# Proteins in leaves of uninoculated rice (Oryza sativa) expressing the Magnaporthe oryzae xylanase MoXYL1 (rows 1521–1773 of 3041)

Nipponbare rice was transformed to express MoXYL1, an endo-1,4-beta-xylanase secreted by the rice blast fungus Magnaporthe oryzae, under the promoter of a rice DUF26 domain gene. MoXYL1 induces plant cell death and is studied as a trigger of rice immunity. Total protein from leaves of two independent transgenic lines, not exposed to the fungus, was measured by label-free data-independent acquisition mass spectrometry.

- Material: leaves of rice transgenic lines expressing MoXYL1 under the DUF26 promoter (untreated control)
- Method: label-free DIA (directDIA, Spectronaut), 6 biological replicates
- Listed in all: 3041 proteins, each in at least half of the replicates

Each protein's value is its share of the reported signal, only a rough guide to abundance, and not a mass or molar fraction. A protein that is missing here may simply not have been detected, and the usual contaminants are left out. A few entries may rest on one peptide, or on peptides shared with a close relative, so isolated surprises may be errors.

gene_name,protein,amount (ppm),found_in
LOC_Os12g40540,Expressed protein,62,6/6
LOC_Os03g18310,"6-phosphofructo-2-kinase family protein, expressed",62,6/6
LOC_Os11g25160,Expressed protein,62,6/6
Os04g0533000,DEAD-box ATP-dependent RNA helicase 6,62,6/6
LOC_Os11g14420,"Protein kinase domain containing protein, expressed",62,6/6
ZB8,Phenylalanine ammonia-lyase,61,6/6
SWEET4,Bidirectional sugar transporter SWEET4,61,6/6
LOC_Os03g16220,"Tropinone reductase, putative, expressed",61,6/6
GLDH1,"L-galactono-1,4-lactone dehydrogenase 1, mitochondrial",61,6/6
LOC_Os10g22100,Expressed protein,61,6/6
LOC_Os12g13550,"NB-ARC domain containing protein, expressed",61,6/6
LOC_Os03g05320,(RAP Annotation release2) Galactose-binding like domain containing protein,61,6/6
LOC_Os03g55270,Os03g0760600 protein,61,6/6
LOC_Os03g51160,Calcium load-activated calcium channel,61,6/6
LOC_Os03g52120,Expressed protein,61,6/6
LOC_Os03g13770,Expressed protein,61,6/6
LOC_Os11g32280,"Acetyltransferase, GNAT family protein, expressed",61,5/6
SPDSYN1,Spermidine synthase 1,60,6/6
MPK12,Mitogen-activated protein kinase 12,60,6/6
LOC_Os12g35030,"Plus-3 domain containing protein, expressed",60,6/6
Os10g0415800,Acylamino-acid-releasing enzyme 2,60,6/6
LOC_Os10g29620,non-specific serine/threonine protein kinase,60,6/6
Os02g0639900,"Thioredoxin M1, chloroplastic",60,6/6
LOC_Os10g42439,"DNAJ heat shock N-terminal domain-containing protein, putative, expressed",60,6/6
PYRB,"Aspartate carbamoyltransferase, chloroplastic",60,6/6
LOC_Os10g30370,"Splicing factor, CC1-like family protein, expressed",59,6/6
Os02g0831100,Zinc finger CCCH domain-containing protein 19,59,6/6
LOC_Os11g10070,Expressed protein,59,6/6
LOC_Os12g06670,non-specific serine/threonine protein kinase,59,6/6
XAT3,"Alpha-1,3-arabinosyltransferase XAT3",59,6/6
LOC_Os03g04960,cysteine--tRNA ligase,59,6/6
LOC_Os11g07850,"Protein-tyrosine phosphatase containing protein, expressed",59,6/6
LOC_Os03g05806,Os03g0152700 protein,59,6/6
LOC_Os10g40410,Expressed protein,59,6/6
LOC_Os12g01500,Os12g0105700 protein,59,6/6
Os03g0651800,Putative germin-like protein 3-2,59,6/6
ELP3,Elongator complex protein 3,59,6/6
LOC_Os11g06880,4-coumarate--CoA ligase,59,6/6
LOC_Os10g08879,"Nucleotide-sensitive chloride conductance regulator family protein, expressed",59,6/6
LOC_Os03g55784,Proteasome assembly chaperone 2,59,6/6
CLPB3,"Chaperone protein ClpB3, mitochondrial",59,6/6
LOC_Os03g02240,Expressed protein,59,6/6
LOC_Os12g12360,"Transposon protein, putative, Mutator sub-class, expressed",58,6/6
LOC_Os10g41940,Expressed protein,58,6/6
LOC_Os11g41910,GTPase Der,58,6/6
Os06g0701100,Eukaryotic initiation factor 4A-1,58,6/6
ZIP2,Zinc transporter 2,58,6/6
PYRC,"Dihydroorotase, mitochondrial",58,6/6
Os07g0607800,Acidic leucine-rich nuclear phosphoprotein 32-related protein 1,58,6/6
AMPD,Probable AMP deaminase,58,6/6
Os03g0268000,Serine/threonine-protein phosphatase PP1,58,6/6
BADH1,Betaine aldehyde dehydrogenase 1,58,6/6
LOC_Os03g02270,Expressed protein,58,6/6
LOC_Os03g52300,Expressed protein,58,6/6
LOC_Os10g39710,"Strictosidine synthase family protein, expressed",58,6/6
Os03g0283600,Cardiolipin synthase (CMP-forming),58,6/6
LOC_Os03g42220,T-complex protein 1 subunit beta,58,6/6
SEC10,Exocyst complex component 5,58,6/6
LOC_Os03g57460,"Beta-Ig-H3 domain-containing protein, putative, expressed",57,6/6
CPK12,Calcium-dependent protein kinase 12,57,6/6
XDH,Xanthine dehydrogenase,57,6/6
IPK1,Inositol-pentakisphosphate 2-kinase IPK1,57,6/6
LOC_Os12g37880,Expressed protein,57,6/6
Os08g0547100,"Probable 6-phosphogluconolactonase 3, chloroplastic",57,6/6
EGY1,"Probable zinc metalloprotease EGY1, chloroplastic",57,6/6
Os11g0189600,Parkeol synthase,57,6/6
LOC_Os11g04980,Long-chain-fatty-acid--CoA ligase,57,6/6
LOC_Os12g17900,RING-type E3 ubiquitin transferase,57,6/6
LOC_Os03g28400,Trafficking protein particle complex subunit,57,6/6
LOC_Os03g05710,"GCN5-related N-acetyltransferase, putative, expressed",56,6/6
GATA20,GATA transcription factor 20,56,6/6
LOC_Os11g11060,glucuronokinase,56,6/6
LOC_Os03g27990,"Leucine-rich repeat transmembrane protein kinase 1, putative, expressed",56,6/6
LOC_Os03g62600,Os03g0843100 protein,56,6/6
GRXS4,"Monothiol glutaredoxin-S4, mitochondrial",56,6/6
ACBP5,Acyl-CoA-binding domain-containing protein 5,56,6/6
CKX11,Cytokinin dehydrogenase 11,56,6/6
LOC_Os03g48740,Glycosyltransferase,56,6/6
LOC_Os03g16230,Os03g0269100 protein,56,6/6
Os05g0555600,"Glutamate synthase 2 [NADH], chloroplastic",56,6/6
LOC_Os12g31830,"Hydrolase, carbon-nitrogen family protein, expressed",56,6/6
LOC_Os10g35060,"Ser/Thr protein phosphatase family protein, expressed",56,6/6
Os09g0558000,Probable protein phosphatase 2C 70,55,6/6
LOC_Os03g17450,Expressed protein,55,6/6
LOC_Os12g01700,"Leucine Rich Repeat family protein, expressed",55,6/6
LOC_Os03g58170,"Stem-specific protein TSJT1, putative, expressed",55,6/6
BAK1,LRR receptor kinase BAK1,55,6/6
LOC_Os03g01150,Os03g0101100 protein,55,6/6
CYP75B3,Flavonoid 3'-monooxygenase CYP75B3,55,6/6
LOC_Os12g39860,adenine phosphoribosyltransferase,55,6/6
LOC_Os03g62110,Nicotinate phosphoribosyltransferase,55,6/6
LOC_Os03g62490,Prohibitin,55,6/6
LOC_Os11g24570,Expressed protein,55,6/6
LOGL7,Probable cytokinin riboside 5'-monophosphate phosphoribohydrolase LOGL7,55,6/6
LOC_Os03g59360,Os03g0808300 protein,55,6/6
LOC_Os12g03190,Homoserine dehydrogenase,55,6/6
LOC_Os11g09329,Os11g0199700 protein,55,6/6
LOC_Os03g10100,"Sugar transporter family protein, expressed",55,6/6
Os03g0219700,DEAD-box ATP-dependent RNA helicase 47B,55,6/6
PHYB,Phytochrome B,54,6/6
MGD1,"Probable monogalactosyldiacylglycerol synthase 1, chloroplastic",54,6/6
LOC_Os03g40700,Presenilin,54,6/6
LOC_Os11g43970,"AAA-type ATPase family protein, putative, expressed",54,6/6
HPT2,"Probable homogentisate phytyltransferase 2, chloroplastic",54,6/6
LOC_Os11g32470,Expressed protein,54,6/6
Os03g0252800,Long chain base biosynthesis protein 1a,54,6/6
Os01g0723600,"Ribose-phosphate pyrophosphokinase 3, chloroplastic",54,6/6
PHT1-4,Probable inorganic phosphate transporter 1-4,54,6/6
LOC_Os11g11890,"Protein kinase domain containing protein, expressed",54,6/6
LOC_Os03g17020,"ARF GAP-like zinc finger-containing protein ZIGA2, putative, expressed",54,6/6
LOC_Os10g35390,1-acyl-sn-glycerol-3-phosphate acyltransferase,54,6/6
CESA9,Cellulose synthase A catalytic subunit 9 [UDP-forming],54,6/6
LOC_Os11g12340,"NB-ARC domain, putative",53,6/6
LOC_Os03g05920,"FAD binding domain containing protein, expressed",53,6/6
LOC_Os03g17990,Protein YIP,53,6/6
LOC_Os03g28960,DNA-directed RNA polymerase subunit beta,53,6/6
LOC_Os10g43050,ATP-dependent Clp protease proteolytic subunit,53,6/6
ABCG36,ABC transporter G family member 36,53,6/6
LOC_Os12g41400,protein-synthesizing GTPase,53,6/6
CESA5,Probable cellulose synthase A catalytic subunit 5 [UDP-forming],53,4/6
LOC_Os03g02756,"1,3-beta-glucan synthase component bgs3, putative, expressed",53,6/6
LOC_Os03g46660,"glucan endo-1,3-beta-D-glucosidase",53,6/6
LOC_Os12g02700,"Harpin-induced protein 1 containing protein, expressed",53,6/6
ABCG48,ABC transporter G family member 48,53,6/6
LAC7,Laccase-7,53,6/6
SUMO1,Small ubiquitin-related modifier 1,53,6/6
ACT3,Actin-3,53,6/6
LOC_Os12g06260,"Harpin-induced protein 1 containing protein, expressed",53,6/6
SWEET1A,Bidirectional sugar transporter SWEET1a,53,6/6
LOC_Os03g06070,"La domain containing protein, expressed",52,6/6
LOC_Os12g09620,Expressed protein,52,6/6
Os01g0832000,"Probable phytol kinase 2, chloroplastic",52,6/6
U2AF35B,Splicing factor U2af small subunit B,52,6/6
LOC_Os03g48380,Tetratricopeptide repeat protein 38,52,6/6
LOC_Os03g55030,"Glucosyl transferase, putative, expressed",52,6/6
GLO3,Glycolate oxidase 3,52,6/6
LOC_Os03g30550,"Nuclear transport factor 2 domain containing protein, expressed",52,6/6
Os04g0650300,Probable glucuronosyltransferase Os04g0650300,52,6/6
ARP9,Actin-related protein 9,52,6/6
LOC_Os03g63680,Expressed protein,52,6/6
LOC_Os12g42850,"Amino acid permease family protein, putative, expressed",52,6/6
LOC_Os03g31400,RING-type E3 ubiquitin transferase,52,6/6
LOC_Os11g37560,Expressed protein,52,6/6
LOC_Os03g19290,"Mitochondrial import inner membrane translocase subunit Tim17/Tim22/Tim23 family protein, putative, expressed",52,6/6
ETFB,"Electron transfer flavoprotein subunit beta, mitochondrial",52,6/6
SAPK8,Serine/threonine-protein kinase SAPK8,52,6/6
LOC_Os10g37340,"Cys/Met metabolism PLP-dependent enzyme family protein, expressed",52,6/6
LOC_Os10g42420,"GTPase activating protein, putative, expressed",52,6/6
LOC_Os12g07480,Os12g0173300 protein,52,6/6
LOC_Os03g48090,Os03g0685600 protein,52,6/6
LOC_Os10g23970,"Transposon protein, putative, CACTA, En/Spm sub-class",52,3/6
FTSH4,"ATP-dependent zinc metalloprotease FTSH 4, mitochondrial",51,6/6
NOL,"Chlorophyll(ide) b reductase NOL, chloroplastic",51,6/6
LOC_Os03g50740,Expressed protein,51,6/6
LOC_Os12g10610,Large ribosomal subunit protein uL14c,51,6/6
F3H-2,Flavanone 3-dioxygenase 2,51,6/6
BIO3-BIO1,"Bifunctional dethiobiotin synthetase/7,8-diamino-pelargonic acid aminotransferase, mitochondrial",51,6/6
2ODD33,Homoarginine-6-hydroxylase 2-ODD-233,51,6/6
Os02g0127700,"Ribose-phosphate pyrophosphokinase 1, chloroplastic",51,6/6
HRD1,ERAD-associated E3 ubiquitin-protein ligase HRD1,51,6/6
LOC_Os03g11580,Expressed protein,51,6/6
Os02g0677700,Zinc finger CCCH domain-containing protein 17,51,6/6
LOC_Os10g41190,"Hexose carrier protein HEX6, putative, expressed",51,6/6
LOC_Os03g14250,Expressed protein,51,6/6
ACA9,"Probable calcium-transporting ATPase 9, plasma membrane-type",51,6/6
MSI1,Histone-binding protein MSI1,51,6/6
BGLU19,Beta-glucosidase 19,51,6/6
LOC_Os03g63910,"Pentatricopeptide, putative, expressed",51,6/6
ACS6,1-aminocyclopropane-1-carboxylate synthase 6,51,6/6
LOC_Os12g43590,Pyridine nucleotide-disulfide oxidoreductase domain-containing protein 2,51,6/6
MTP1,Metal tolerance protein 1,50,6/6
BIP131,Proton pump-interactor BIP131,50,6/6
UGE-3,UDP-glucose 4-epimerase 3,50,6/6
BGLU31,Beta-glucosidase 31,50,6/6
LOC_Os03g12360,"alpha,alpha-trehalose-phosphate synthase (UDP-forming)",50,6/6
LOC_Os03g14900,"NB-ARC domain containing protein, expressed",50,6/6
LOC_Os03g05740,Os03g0151900 protein,50,6/6
LOC_Os03g01970,Os03g0110400 protein,50,6/6
FTSH9,"ATP-dependent zinc metalloprotease FTSH 9, chloroplastic/mitochondrial",50,6/6
LOC_Os03g19560,Os03g0308800 protein,50,6/6
LOC_Os03g14730,"Esterase, putative, expressed",50,6/6
NEK6,Serine/threonine-protein kinase Nek6,50,6/6
SCAMP2,Secretory carrier-associated membrane protein 2,50,6/6
LOC_Os10g25320,Translation initiation factor eIF2B subunit beta,50,6/6
CUL1,Cullin-1,50,6/6
Cht6,Chitinase 6,49,6/6
LOC_Os12g43370,Methionine aminopeptidase 2,49,6/6
LOC_Os03g44620,"DnaJ protein, putative",49,6/6
SSII-1,"Soluble starch synthase 2-1, chloroplastic/amyloplastic",49,6/6
LOC_Os10g22430,"Chitin-inducible gibberellin-responsive protein 2, putative, expressed",49,6/6
LOC_Os03g49420,"HEAT repeat family protein, expressed",49,6/6
STLP4,Sialyltransferase-like protein 4,49,6/6
LOC_Os12g44390,Os12g0641500 protein,49,6/6
LOC_Os11g04220,"HEAT repeat family protein, expressed",49,6/6
SNAT2,"Serotonin N-acetyltransferase 2, chloroplastic",49,6/6
ENODL18,Early nodulin-like protein 18,49,6/6
ABCG43,ABC transporter G family member 43,49,6/6
LOC_Os03g10180,Expressed protein,49,6/6
Os07g0646100,Probable protein phosphatase 2C 65,49,6/6
LOC_Os12g40880,Os12g0601200 protein,49,6/6
NAP1,Probable protein NAP1,48,6/6
LOC_Os12g37860,Expressed protein,48,6/6
LOC_Os03g01210,Os03g0101800 protein,48,6/6
AT5,Acyl transferase 5,48,6/6
LOC_Os11g18880,"UBX domain, putative",48,6/6
LOC_Os12g35890,Os12g0543600 protein,48,6/6
SSRP1-A,FACT complex subunit SSRP1-A,48,6/6
Os03g0291500,Asparagine synthetase [glutamine-hydrolyzing] 1,48,6/6
LOC_Os03g24930,non-specific serine/threonine protein kinase,48,6/6
AT15,Acyl transferase 15,48,6/6
Os11g0191400,"Probable NAD kinase 2, chloroplastic",48,6/6
LOC_Os10g04060,NB-ARC domain containing protein,48,6/6
LOC_Os03g06410,non-specific serine/threonine protein kinase,48,6/6
SDH6,"Succinate dehydrogenase subunit 6, mitochondrial",47,6/6
LOC_Os11g17540,"Dienelactone hydrolase family, putative",47,6/6
LOC_Os12g06210,Harpin-induced protein 1 containing protein,47,6/6
Os06g0563300,Serine/threonine protein phosphatase 2A 55 kDa regulatory subunit B alpha isoform,47,6/6
LOC_Os10g08840,Maspardin,47,6/6
LOC_Os03g48040,Ferredoxin,47,6/6
Os03g0708600,DEAD-box ATP-dependent RNA helicase 21,47,6/6
EIN2,Protein ETHYLENE-INSENSITIVE 2,47,6/6
Os08g0500300,Probable protein phosphatase 2C 66,47,6/6
LOC_Os10g11110,Expressed protein,47,6/6
SKIPA,SNW/SKI-interacting protein A,47,6/6
Os02g0134500,CASP-like protein 4A2,47,6/6
Os02g0178400,Protein transport protein Sec61 subunit gamma,47,6/6
LOC_Os11g34190,Expressed protein,47,6/6
GSTZ5,Protein IN2-1 homolog B,47,6/6
LOC_Os09g26980,Cytochrome P450,47,6/6
Os07g0282300,Probable aldehyde oxidase 4,47,5/6
LOC_Os03g50850,"Splicing factor 3A subunit 3, putative, expressed",47,6/6
LOC_Os03g25980,Os03g0376900 protein,46,6/6
LOC_Os03g24590,Os03g0360600 protein,46,6/6
Os06g0170500,Zinc finger CCCH domain-containing protein 40,46,6/6
LOC_Os11g36940,"glucan endo-1,3-beta-D-glucosidase",46,6/6
LOC_Os11g11000,"ABC1 family protein, expressed",46,6/6
RFC4,Replication factor C subunit 4,46,6/6
LOC_Os12g13460,Os12g0236900 protein,46,6/6
Os06g0698300,Probable protein phosphatase 2C 59,46,6/6
LOC_Os03g27800,Os03g0395300 protein,46,6/6
BGLU4,Beta-glucosidase 4,46,6/6
LOC_Os03g64050,Expressed protein,46,6/6
API5,Apoptosis inhibitor 5-like protein API5,46,6/6
LOC_Os03g49620,non-specific serine/threonine protein kinase,46,6/6
LOC_Os12g44370,Expressed protein,46,6/6
LOC_Os03g10450,Threonylcarbamoyl-AMP synthase,46,6/6
LOC_Os11g07500,"DEAD/DEAH box helicase family protein, expressed",46,6/6
LOC_Os11g41900,1-acylglycerol-3-phosphate O-acyltransferase,46,6/6
LOC_Os03g45340,"Hsp20/alpha crystallin family protein, expressed",46,6/6
VLN1,Villin-1,45,6/6
LOC_Os03g54000,"Oligopeptide transporter 3, putative, expressed",45,6/6
Os06g0652400,Probable GDP-L-fucose synthase 1,45,6/6
SCAMP5,Secretory carrier-associated membrane protein 5,45,6/6